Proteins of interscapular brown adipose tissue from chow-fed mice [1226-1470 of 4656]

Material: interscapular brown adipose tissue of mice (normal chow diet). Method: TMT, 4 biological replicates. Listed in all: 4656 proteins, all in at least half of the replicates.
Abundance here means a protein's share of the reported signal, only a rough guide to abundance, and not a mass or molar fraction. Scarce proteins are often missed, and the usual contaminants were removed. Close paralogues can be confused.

* Usp4 – Ubiquitin carboxyl-terminal hydrolase 4 [P35123] [0.023%]
* Hmgb2 – High mobility group protein B2 [P30681] [0.023%]
* Coasy – Bifunctional coenzyme A synthase [Q9DBL7] [0.023%]
* Mrc1 – Macrophage mannose receptor 1 [Q61830] [0.023%]
* Slc12a2 – E9QM38_MOUSE Solute carrier family 12 member 2 [E9QM38] [0.023%]
* Trmu – Mitochondrial tRNA-specific 2-thiouridylase 1 [Q9DAT5] [0.023%]
* Aimp1 – Aminoacyl tRNA synthase complex-interacting multifunctional protein 1 [P31230] [0.023%]
* Pdcd5 – Programmed cell death protein 5 [P56812] [0.023%]
* Smc3 – Structural maintenance of chromosomes protein 3 [Q9CW03] [0.023%]
* Tmed5 – Transmembrane emp24 domain-containing protein 5 [Q9CXE7] [0.023%]
* Psmd14 – 26S proteasome non-ATPase regulatory subunit 14 [O35593] [0.023%]
* Prpf6 – Pre-mRNA-processing factor 6 [Q91YR7] [0.023%]
* Dpyd – Dihydropyrimidine dehydrogenase [NADP(+)] [Q8CHR6] [0.022%]
* Rsu1 – Ras suppressor protein 1 [Q01730] [0.022%]
* Bag3 – BAG family molecular chaperone regulator 3 [Q9JLV1] [0.022%]
* Anxa4 – Annexin A4 [P97429] [0.022%]
* Tst – Thiosulfate sulfurtransferase [P52196] [0.022%]
* Cul4b – Cullin-4B [A2A432] [0.022%]
* Sf3b3 – Splicing factor 3B subunit 3 [Q921M3] [0.022%]
* Zfml – E9QML5_MOUSE Zinc finger protein 638 [E9QML5] [0.022%]
* Ndufaf5 – Arginine-hydroxylase NDUFAF5, mitochondrial [A2APY7] [0.022%]
* Ppil1 – Peptidyl-prolyl cis-trans isomerase-like 1 [Q9D0W5] [0.022%]
* Psmc3 – 26S proteasome regulatory subunit 6A [O88685] [0.022%]
* Kgd4 – Alpha-ketoglutarate dehydrogenase component 4 [Q9CQX8] [0.022%]
* Ppme1 – Protein phosphatase methylesterase 1 [Q8BVQ5] [0.022%]
* Exoc3 – Exocyst complex component 3 [Q6KAR6] [0.022%]
* Tmod3 – Tropomodulin-3 [Q9JHJ0] [0.022%]
* Rab5b – Ras-related protein Rab-5B [P61021] [0.022%]
* Adam10 – Disintegrin and metalloproteinase domain-containing protein 10 [O35598] [0.022%]
* Ctnnd1 – Catenin delta-1 [P30999] [0.022%]
* Ano10 – Anoctamin-10 [Q8BH79] [0.022%]
* Hmbs – Porphobilinogen deaminase [P22907] [0.022%]
* Mavs – Mitochondrial antiviral-signaling protein [Q8VCF0] [0.022%]
* Pin1 – Peptidyl-prolyl cis-trans isomerase NIMA-interacting 1 [Q9QUR7] [0.022%]
* Prkacb – cAMP-dependent protein kinase catalytic subunit beta [P68181] [0.022%]
* Nif3l1 – NIF3-like protein 1 [Q9EQ80] [0.022%]
* Dpp3 – Dipeptidyl peptidase 3 [Q99KK7] [0.022%]
* C1qtnf9 – Complement C1q and tumor necrosis factor-related protein 9 [Q4ZJN1] [0.022%]
* Myh3 – Myosin-3 [P13541] [0.022%]
* Cops3 – COP9 signalosome complex subunit 3 [O88543] [0.022%]
* Akap1 – A-kinase anchor protein 1, mitochondrial [O08715] [0.022%]
* Ndufa13 – NADH dehydrogenase [ubiquinone] 1 alpha subcomplex subunit 13 [Q9ERS2] [0.022%]
* Rnf213 – E3 ubiquitin-protein ligase RNF213 [E9Q555] [0.022%]
* Clint1 – Q5SUH7_MOUSE Clathrin interactor 1 [Q5SUH7] [0.022%]
* Nqo1 – NAD(P)H dehydrogenase [quinone] 1 [Q64669] [0.022%]
* Appl1 – DCC-interacting protein 13-alpha [Q8K3H0] [0.022%]
* Picalm – Phosphatidylinositol-binding clathrin assembly protein [Q7M6Y3] [0.022%]
* Diaph2 – Protein diaphanous homolog 2 [O70566] [0.022%]
* Ubap2l – Ubiquitin-associated protein 2-like [Q80X50] [0.022%]
* Adk – Adenosine kinase [P55264] [0.022%]
* Kars1 – Lysine--tRNA ligase [Q99MN1] [0.022%]
* Timm13 – Mitochondrial import inner membrane translocase subunit Tim13 [P62075] [0.022%]
* Aox1 – G3X8P9_MOUSE Aldehyde oxidase 1 [G3X8P9] [0.022%]
* Ndrg2 – Protein NDRG2 [Q9QYG0] [0.022%]
* Arfgef2 – Brefeldin A-inhibited guanine nucleotide-exchange protein 2 [A2A5R2] [0.022%]
* Msrb2 – Methionine-R-sulfoxide reductase B2, mitochondrial [Q78J03] [0.022%]
* Snap29 – Synaptosomal-associated protein 29 [Q9ERB0] [0.022%]
* Ghitm – Growth hormone-inducible transmembrane protein [Q91VC9] [0.022%]
* Plaa – Phospholipase A-2-activating protein [P27612] [0.022%]
* Afm – Afamin [O89020] [0.022%]
* Aamdc – Mth938 domain-containing protein [Q8R0P4] [0.021%]
* Ube2o – (E3-independent) E2 ubiquitin-conjugating enzyme UBE2O [Q6ZPJ3] [0.021%]
* Cdc37 – Hsp90 co-chaperone Cdc37 [Q61081] [0.021%]
* Anxa11 – Annexin A11 [P97384] [0.021%]
* Enpep – Glutamyl aminopeptidase [P16406] [0.021%]
* Tcof1 – Treacle protein [O08784] [0.021%]
* Mtdh – Protein LYRIC [Q80WJ7] [0.021%]
* Nup205 – B9EJ54_MOUSE MCG21756, isoform CRA_b [B9EJ54] [0.021%]
* Stk24 – Serine/threonine-protein kinase 24 [Q99KH8] [0.021%]
* Ppp2r2a – Serine/threonine-protein phosphatase 2A 55 kDa regulatory subunit B alpha isoform [Q6P1F6] [0.021%]
* Gnas – Guanine nucleotide-binding protein G(s) subunit alpha isoforms short [P63094] [0.021%]
* Nedd4 – E3 ubiquitin-protein ligase NEDD4 [P46935] [0.021%]
* Psmb4 – Proteasome subunit beta type-4 [P99026] [0.021%]
* Nefm – Neurofilament medium polypeptide [P08553] [0.021%]
* Cox18 – Cytochrome c oxidase assembly protein COX18, mitochondrial [Q8VC74] [0.021%]
* Ogn – Mimecan [Q62000] [0.021%]
* Hacd2 – Very-long-chain (3R)-3-hydroxyacyl-CoA dehydratase 2 [Q9D3B1] [0.021%]
* Trak1 – Trafficking kinesin-binding protein 1 [Q6PD31] [0.021%]
* Lypla2 – Acyl-protein thioesterase 2 [Q9WTL7] [0.021%]
* Tmem205 – Transmembrane protein 205 [Q91XE8] [0.021%]
* Ptpn1 – Tyrosine-protein phosphatase non-receptor type 1 [P35821] [0.021%]
* Ywhab – 14-3-3 protein beta/alpha [Q9CQV8] [0.021%]
* Eif3e – Eukaryotic translation initiation factor 3 subunit E [P60229] [0.021%]
* Nap1l1 – Nucleosome assembly protein 1-like 1 [P28656] [0.021%]
* Cpa3 – Mast cell carboxypeptidase A [P15089] [0.021%]
* Ppp5c – Serine/threonine-protein phosphatase 5 [Q60676] [0.021%]
* Lman2 – Vesicular integral-membrane protein VIP36 [Q9DBH5] [0.021%]
* Dtd2 – D-aminoacyl-tRNA deacylase 2 [Q8BHA3] [0.021%]
* Srrm2 – Serine/arginine repetitive matrix protein 2 [Q8BTI8] [0.021%]
* Slc25a11 – Mitochondrial 2-oxoglutarate/malate carrier protein [Q9CR62] [0.021%]
* Ablim3 – Actin-binding LIM protein 3 [Q69ZX8] [0.021%]
* Psmb2 – Proteasome subunit beta type-2 [Q9R1P3] [0.021%]
* Trim28 – Transcription intermediary factor 1-beta [Q62318] [0.021%]
* Sfxn2 – Sideroflexin-2 [Q925N2] [0.021%]
* Naa35 – N-alpha-acetyltransferase 35, NatC auxiliary subunit [Q6PHQ8] [0.021%]
* Ppp2r1b – Serine/threonine-protein phosphatase 2A 65 kDa regulatory subunit A beta isoform [Q7TNP2] [0.021%]
* Golga4 – Golgin subfamily A member 4 [Q91VW5] [0.021%]
* Myh14 – Myosin-14 [Q6URW6] [0.021%]
* Pnp – Purine nucleoside phosphorylase [P23492] [0.021%]
* Efhd2 – Q8C845_MOUSE EF-hand domain-containing protein D2 [Q8C845] [0.021%]
* Akap9 – A-kinase anchor protein 9 [Q70FJ1] [0.021%]
* Tor1aip1 – Torsin-1A-interacting protein 1 [Q921T2] [0.021%]
* Mrps6 – Small ribosomal subunit protein bS6m [P58064] [0.021%]
* Mrpl30 – Large ribosomal subunit protein uL30m [Q9D7N6] [0.021%]
* Faf2 – FAS-associated factor 2 [Q3TDN2] [0.021%]
* Plod3 – Multifunctional procollagen lysine hydroxylase and glycosyltransferase LH3 [Q9R0E1] [0.021%]
* Pofut2 – GDP-fucose protein O-fucosyltransferase 2 [Q8VHI3] [0.021%]
* Usp7 – Ubiquitin carboxyl-terminal hydrolase 7 [Q6A4J8] [0.021%]
* Rbbp9 – Serine hydrolase RBBP9 [O88851] [0.021%]
* Prph – Peripherin [P15331] [0.021%]
* Ldah – Lipid droplet-associated hydrolase [Q8BVA5] [0.021%]
* Rras – Ras-related protein R-Ras [P10833] [0.021%]
* Cfp – Properdin [P11680] [0.021%]
* Isoc1 – Isochorismatase domain-containing protein 1 [Q91V64] [0.021%]
* Tsnax – Translin-associated protein X [Q9QZE7] [0.021%]
* Gm20425 – E9Q035_MOUSE Protein Gm20425 [E9Q035] [0.021%]
* Csrp1 – Cysteine and glycine-rich protein 1 [P97315] [0.021%]
* Selenbp1 – Methanethiol oxidase [P17563] [0.021%]
* Abcb8 – Mitochondrial potassium channel ATP-binding subunit [Q9CXJ4] [0.021%]
* Mrpl9 – Large ribosomal subunit protein bL9m [Q99N94] [0.021%]
* Nckap1 – Nck-associated protein 1 [P28660] [0.021%]
* Ddx17 – Probable ATP-dependent RNA helicase DDX17 [Q501J6] [0.021%]
* Rpn2 – Dolichyl-diphosphooligosaccharide--protein glycosyltransferase subunit 2 [Q9DBG6] [0.021%]
* Chd4 – Chromodomain-helicase-DNA-binding protein 4 [Q6PDQ2] [0.021%]
* Prkce – Protein kinase C epsilon type [P16054] [0.021%]
* Aplp2 – Q60709_MOUSE Amyloid-like protein 2 [Q60709] [0.021%]
* Rnh1 – Ribonuclease inhibitor [Q91VI7] [0.02%]
* Eps15l1 – Epidermal growth factor receptor substrate 15-like 1 [Q60902] [0.02%]
* Ogt – UDP-N-acetylglucosamine--peptide N-acetylglucosaminyltransferase 110 kDa subunit [Q8CGY8] [0.02%]
* Eif5a – Eukaryotic translation initiation factor 5A-1 [P63242] [0.02%]
* Alad – Delta-aminolevulinic acid dehydratase [P10518] [0.02%]
* S100a13 – Protein S100-A13 [P97352] [0.02%]
* Ube2z – Ubiquitin-conjugating enzyme E2 Z [Q3UE37] [0.02%]
* Ppp1r3b – Protein phosphatase 1 regulatory subunit 3B [Q8C767] [0.02%]
* Gns – N-acetylglucosamine-6-sulfatase [Q8BFR4] [0.02%]
* Atp1b1 – Sodium/potassium-transporting ATPase subunit beta-1 [P14094] [0.02%]
* Plcd1 – 1-phosphatidylinositol 4,5-bisphosphate phosphodiesterase delta-1 [Q8R3B1] [0.02%]
* Abcd3 – ATP-binding cassette sub-family D member 3 [P55096] [0.02%]
* Klc4 – Kinesin light chain 4 [Q9DBS5] [0.02%]
* Abhd5 – 1-acylglycerol-3-phosphate O-acyltransferase ABHD5 [Q9DBL9] [0.02%]
* Dars2 – Aspartate--tRNA ligase, mitochondrial [Q8BIP0] [0.02%]
* Add3 – Gamma-adducin [Q9QYB5] [0.02%]
* Get3 – ATPase GET3 [O54984] [0.02%]
* Cask – Peripheral plasma membrane protein CASK [O70589] [0.02%]
* Actr3b – Actin-related protein 3B [Q641P0] [0.02%]
* Macroh2a1 – Core histone macro-H2A.1 [Q9QZQ8] [0.02%]
* Fyco1 – FYVE and coiled-coil domain-containing protein 1 [Q8VDC1] [0.02%]
* Nme1 – Nucleoside diphosphate kinase A [P15532] [0.02%]
* Plcb4 – Q91UZ1_MOUSE Phospholipase C beta 4 [Q91UZ1] [0.02%]
* Pfkfb3 – A2AUP1_MOUSE Protein Pfkfb3 [A2AUP1] [0.02%]
* Inhca – Inhibitor of carbonic anhydrase [Q9DBD0] [0.02%]
* Mpp7 – G5E8S8_MOUSE MAGUK p55 subfamily member 7 [G5E8S8] [0.02%]
* Nolc1 – Nucleolar and coiled-body phosphoprotein 1 [E9Q5C9] [0.02%]
* Rhot2 – Mitochondrial Rho GTPase 2 [Q8JZN7] [0.02%]
* Dmac2l – ATP synthase subunit s, mitochondrial [Q9CRA7] [0.02%]
* Ndufa5 – NADH dehydrogenase [ubiquinone] 1 alpha subcomplex subunit 5 [Q9CPP6] [0.02%]
* Rps27 – Small ribosomal subunit protein eS27 [Q6ZWU9] [0.02%]
* Clptm1 – Putative lipid scramblase CLPTM1 [Q8VBZ3] [0.02%]
* Dock1 – Dedicator of cytokinesis protein 1 [Q8BUR4] [0.02%]
* Dnaja3 – DnaJ homolog subfamily A member 3, mitochondrial [Q99M87] [0.02%]
* Drg2 – Developmentally-regulated GTP-binding protein 2 [Q9QXB9] [0.02%]
* Psmd4 – 26S proteasome non-ATPase regulatory subunit 4 [O35226] [0.02%]
* Nrp1 – Neuropilin-1 [P97333] [0.02%]
* Mgst1 – Microsomal glutathione S-transferase 1 [Q91VS7] [0.02%]
* Cdk5rap3 – CDK5 regulatory subunit-associated protein 3 [Q99LM2] [0.02%]
* Ddx5 – Probable ATP-dependent RNA helicase DDX5 [Q61656] [0.02%]
* Tmx3 – Protein disulfide-isomerase TMX3 [Q8BXZ1] [0.02%]
* Ndufb8 – NADH dehydrogenase [ubiquinone] 1 beta subcomplex subunit 8, mitochondrial [Q9D6J5] [0.02%]
* Strap – Serine-threonine kinase receptor-associated protein [Q9Z1Z2] [0.02%]
* Cnot1 – CCR4-NOT transcription complex subunit 1 [Q6ZQ08] [0.02%]
* Syne1 – Nesprin-1 [Q6ZWR6] [0.02%]
* Ube2l3 – Ubiquitin-conjugating enzyme E2 L3 [P68037] [0.02%]
* Septin2 – Septin-2 [P42208] [0.02%]
* Rbmxl1 – RNA binding motif protein, X-linked-like-1 [Q91VM5] [0.02%]
* Arpc2 – Actin-related protein 2/3 complex subunit 2 [Q9CVB6] [0.02%]
* Itprid2 – Protein ITPRID2 [Q922B9] [0.02%]
* Rab33b – Ras-related protein Rab-33B [O35963] [0.02%]
* Eif2b1 – Translation initiation factor eIF2B subunit alpha [Q99LC8] [0.02%]
* Acot13 – Acyl-coenzyme A thioesterase 13 [Q9CQR4] [0.02%]
* Lpp – Lipoma-preferred partner homolog [Q8BFW7] [0.02%]
* Aldh7a1 – Alpha-aminoadipic semialdehyde dehydrogenase [Q9DBF1] [0.02%]
* Pnn – Pinin [O35691] [0.02%]
* Tmem120b – Transmembrane protein 120B [Q3TA38] [0.02%]
* Flad1 – FAD synthase [Q8R123] [0.02%]
* Ano1 – Anoctamin-1 [Q8BHY3] [0.02%]
* Mme – Neprilysin [Q61391] [0.02%]
* Agfg1 – Arf-GAP domain and FG repeat-containing protein 1 [Q8K2K6] [0.02%]
* Nup62 – Nuclear pore glycoprotein p62 [Q63850] [0.02%]
* H2-Q10 – H-2 class I histocompatibility antigen, Q10 alpha chain [P01898] [0.02%]
* Tkfc – Triokinase/FMN cyclase [Q8VC30] [0.02%]
* Uck1 – Uridine-cytidine kinase 1 [P52623] [0.02%]
* Atp6v1b2 – V-type proton ATPase subunit B, brain isoform [P62814] [0.02%]
* Rab1b – Ras-related protein Rab-1B [Q9D1G1] [0.02%]
* Ppp2r5d – Q91V89_MOUSE Protein Ppp2r5d [Q91V89] [0.02%]
* Rptor – A2ACM0_MOUSE Regulatory-associated protein of mTOR [A2ACM0] [0.02%]
* Cox7a2l – Cytochrome c oxidase subunit 7A2-like, mitochondrial [Q61387] [0.02%]
* Clic4 – Chloride intracellular channel protein 4 [Q9QYB1] [0.02%]
* Snrpb – Small nuclear ribonucleoprotein-associated protein B [P27048] [0.02%]
* Fkbp9 – Peptidyl-prolyl cis-trans isomerase FKBP9 [Q9Z247] [0.02%]
* Pde8a – High affinity cAMP-specific and IBMX-insensitive 3',5'-cyclic phosphodiesterase 8A [O88502] [0.02%]
* Sdr39u1 – Epimerase family protein SDR39U1 [Q5M8N4] [0.02%]
* Ppm1b – Q99NF7_MOUSE Ppm1b protein [Q99NF7] [0.02%]
* Arfgap2 – ADP-ribosylation factor GTPase-activating protein 2 [Q99K28] [0.02%]
* Bcas3 – BCAS3 microtubule associated cell migration factor [Q8CCN5] [0.019%]
* Copb1 – Coatomer subunit beta [Q9JIF7] [0.019%]
* Cltb – Clathrin light chain B [Q6IRU5] [0.019%]
* Hnrnpll – Heterogeneous nuclear ribonucleoprotein L-like [Q921F4] [0.019%]
* Vwf – von Willebrand factor [Q8CIZ8] [0.019%]
* Tns2 – Tensin-2 [Q8CGB6] [0.019%]
* Rpl10 – Large ribosomal subunit protein uL16 [Q6ZWV3] [0.019%]
* Kif1b – Kinesin-like protein KIF1B [Q60575] [0.019%]
* Apoe – Apolipoprotein E [P08226] [0.019%]
* Dhrs1 – Dehydrogenase/reductase SDR family member 1 [Q99L04] [0.019%]
* Acot7 – Cytosolic acyl coenzyme A thioester hydrolase [Q91V12] [0.019%]
* Rps13 – Small ribosomal subunit protein uS15 [P62301] [0.019%]
* Atp11c – Phospholipid-transporting ATPase 11C [Q9QZW0] [0.019%]
* Luc7l3 – Luc7-like protein 3 [Q5SUF2] [0.019%]
* Rheb – GTP-binding protein Rheb [Q921J2] [0.019%]
* Cyp27a1 – Sterol 26-hydroxylase, mitochondrial [Q9DBG1] [0.019%]
* Ndufs5 – NADH dehydrogenase [ubiquinone] iron-sulfur protein 5 [Q99LY9] [0.019%]
* Lire1 – LINE-1 retrotransposable element ORF1 protein [P11260] [0.019%]
* Txndc12 – Thioredoxin domain-containing protein 12 [Q9CQU0] [0.019%]
* Arpc3 – Actin-related protein 2/3 complex subunit 3 [Q9JM76] [0.019%]
* Tbc1d9b – TBC1 domain family member 9B [Q5SVR0] [0.019%]
* Cc2d1b – Coiled-coil and C2 domain-containing protein 1B [Q8BRN9] [0.019%]
* Ecpas – Proteasome adapter and scaffold protein ECM29 [Q6PDI5] [0.019%]
* Ctbp1 – C-terminal-binding protein 1 [O88712] [0.019%]
* Mmab – Corrinoid adenosyltransferase MMAB [Q9D273] [0.019%]
* Nars2 – Asparaginyl-tRNA synthetase [Q8BGV0] [0.019%]
* Bcam – Basal cell adhesion molecule [Q9R069] [0.019%]
* Sik2 – Serine/threonine-protein kinase SIK2 [Q8CFH6] [0.019%]
* Gnai1 – Guanine nucleotide-binding protein G(i) subunit alpha-1 [B2RSH2] [0.019%]
* Pmm2 – Phosphomannomutase 2 [Q9Z2M7] [0.019%]
* Ddx6 – Probable ATP-dependent RNA helicase DDX6 [P54823] [0.019%]
* Pecam1 – Platelet endothelial cell adhesion molecule [Q08481] [0.019%]
* Snrpg – Small nuclear ribonucleoprotein G [P62309] [0.019%]
* Ipo9 – Importin-9 [Q91YE6] [0.019%]
* Larp1 – La-related protein 1 [Q6ZQ58] [0.019%]
* Uap1 – UDP-N-acetylhexosamine pyrophosphorylase [Q91YN5] [0.019%]
* Lypla1 – Acyl-protein thioesterase 1 [P97823] [0.019%]
* Myo5a – Unconventional myosin-Va [Q99104] [0.019%]
* Tjp2 – Tight junction protein 2 [Q9Z0U1] [0.019%]
* Acsl4 – Long-chain-fatty-acid--CoA ligase 4 [Q9QUJ7] [0.019%]
* Srp54 – Signal recognition particle subunit SRP54 [P14576] [0.019%]
* Rpl36 – Large ribosomal subunit protein eL36 [P47964] [0.019%]